# Methanesulfonic acid

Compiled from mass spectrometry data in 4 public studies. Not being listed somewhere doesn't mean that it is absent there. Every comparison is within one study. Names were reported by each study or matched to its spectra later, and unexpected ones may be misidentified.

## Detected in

feces (Homo sapiens); 1 study
blood serum (Macaca fascicularis); 1 study
hepatic portal vein serum (Macaca fascicularis); 1 study
feces (Mus musculus with Clostridia); 1 study
cecal contents (Mus musculus); 1 study